Title: Txnrd2 – thioredoxin-disulfide reductase, Mesocricetus auratus

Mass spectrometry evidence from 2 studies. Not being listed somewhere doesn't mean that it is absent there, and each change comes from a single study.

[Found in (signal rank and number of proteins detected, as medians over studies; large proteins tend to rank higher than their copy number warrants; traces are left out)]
inferior colliculus [rank 2100 of 5000 (1 study)]
BHK-21 cells [rank 2800 of 7000 (1 study)]

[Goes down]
hamster BHK-21 fibroblast cells | 4 °C cold exposure vs 37 °C | 1.4-fold (n=4)